## zgc:77517 (Keratin 18b) in Danio rerio

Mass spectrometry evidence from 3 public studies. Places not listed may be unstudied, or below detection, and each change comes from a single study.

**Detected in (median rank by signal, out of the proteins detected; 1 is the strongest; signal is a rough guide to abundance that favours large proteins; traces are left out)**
• endothelial cells	no. 150 of 2000 (1 study)
• larval trunk	no. 810 of 5700 (1 study)
• heart	no. 440 of 1200 (1 study)